Title: 2',3'-Cyclic CMP

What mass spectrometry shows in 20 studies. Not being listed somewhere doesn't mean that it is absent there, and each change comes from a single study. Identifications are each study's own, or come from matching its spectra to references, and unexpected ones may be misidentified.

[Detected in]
blood plasma (Homo sapiens)  3 studies
cerebrospinal fluid (Homo sapiens)  2 studies
liver (Mus musculus)  2 studies
blood plasma (Mus musculus)  2 studies
blood serum (Mus musculus)  2 studies
cultured cells (Candida albicans)  1 study
urine (Homo sapiens)  1 study
induced neurons (Homo sapiens)  1 study
blood serum (Homo sapiens)  1 study
red blood cells (Mus musculus)  1 study
lung (Mus musculus)  1 study
skeletal muscle (tibialis anterior) (Mus musculus)  1 study
skeletal muscle (upper arm) (Mus musculus)  1 study
hippocampus (Mus musculus)  1 study
bone marrow-derived macrophages (Mus musculus)  1 study
liver (Rattus norvegicus)  1 study
blood plasma (Sus scrofa)  1 study

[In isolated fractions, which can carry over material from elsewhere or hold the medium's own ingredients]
cultured cells, culture medium (Acutalibacter muris)  1 study
cultured cells, culture medium (Akkermansia muciniphila)  1 study
cultured cells, culture medium (Bacteroides caecimuris)  1 study
cultured cells, culture medium (Bifidobacterium animalis)  1 study
cultured cells, culture medium (Blautia coccoides)  1 study
cultured cells, culture medium (Clostridium innocuum)  1 study
cultured cells, culture medium (Enterocloster clostridioformis)  1 study
cultured cells, culture medium (Enterococcus faecalis)  1 study
cultured cells, culture medium (Flavonifractor plautii)  1 study
culture medium (Homo sapiens)  1 study
cultured cells, culture medium (Limosilactobacillus reuteri)  1 study
cultured cells, culture medium (Muribaculum intestinale)  1 study
cultured cells, culture medium (Turicimonas muris)  1 study

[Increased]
urine of patients with lung cancer; last week before death vs more than 12 weeks before death: 1.6× (n=26)

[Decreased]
culture supernatant of Muribaculum intestinale grown anaerobically in modified BHI broth vs uninoculated modified BHI broth processed like culture supernatants; Muribaculum intestinale culture vs uninoculated medium: 3.1× (n=4)
culture supernatant of Flavonifractor plautii grown anaerobically in modified BHI broth vs uninoculated modified BHI broth processed like culture supernatants; Flavonifractor plautii culture vs uninoculated medium: 1.8× (n=4)